Small molecules in plasma of uninfected ad libitum-fed rhesus macaques (positive-mode LC-MS)

Plasma was drawn into EDTA tubes from adult male and female Indian-origin rhesus macaques on an unrestricted diet, before any infection. Metabolites were extracted with acetonitrile over a filter plate that removes proteins and phospholipids, then measured by reversed-phase LC-MS in positive ionization mode. These animals served as the ad libitum comparison group in a caloric restriction study of SIV infection.

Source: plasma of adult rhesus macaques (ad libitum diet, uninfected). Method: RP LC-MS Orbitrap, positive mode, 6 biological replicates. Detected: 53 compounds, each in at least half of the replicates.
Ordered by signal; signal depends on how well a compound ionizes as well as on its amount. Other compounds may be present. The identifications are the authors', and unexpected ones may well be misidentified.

Creatinine
Methionine
Glutamine
Cystine
Hypoxanthine
Serine
Kynurenine
Lysine
beta-Alanine
Dimethylglycine or 2-Aminobutyric acid
Taurine
Asparagine
Cortisol
11-Deoxycortisol
Corticosterone
Dihydrothymine
Isoleucine or Leucine
Glutamic acid
Valine
Uracil
Bilirubin
Cortisone
Glycine
Pregnanetriol
4,8-Dihydroxyquinoline
Citrulline
Vanillic acid
Pantothenic acid
Homoarginine
Chenodeoxycholic acid or Ursodeoxycholic acid
Cystathionine
cis-4-Hydroxyproline
Taurochenodeoxycholic acid
Elaidic acid
Linoleic acid
Methylcytidine
11beta,17alpha,21-Trihydroxypregnenolone
Hypotaurine
Guanidoacetic acid
Palmitoyl serine
Mevalonic acid
Porphobilinogen
Palmitoyl threonine
Dimethylguanosine
4-Acetamidobutanoic acid
Homogentisic acid or 3,4-Dihydroxyphenylacetic acid or 3,4-Dihydroxymandelaldehyde
Glucosamine
Spermidine
Taurocholic acid
Mannose 6-phosphate or Galactose 1-phosphate
Pregnenolone
gamma-Linolenic acid or alpha-Linolenic acid
Glucosamine 6-phosphate

Creatinine leads the list, followed by indole-3-acrylic acid and then amino acids such as methionine, glutamine and cystine. The adrenal steroids cortisol, 11-deoxycortisol, corticosterone and cortisone are detected at much lower signal. Signal intensity depends heavily on how readily each compound ionizes, so the order is only a rough guide to relative amounts between different metabolites.